**TG 18:0_16:1_18:1**

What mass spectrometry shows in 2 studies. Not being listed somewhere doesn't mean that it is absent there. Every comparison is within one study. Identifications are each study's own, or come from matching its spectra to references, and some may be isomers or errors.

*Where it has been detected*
* whole organism (Caenorhabditis elegans) [1 study]
* HEK293 cells (Homo sapiens) [1 study]

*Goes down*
* whole Caenorhabditis elegans worms fed RNAi bacteria | day 12 vs day 2 of adulthood, control RNAi | 2.1-fold (n=5)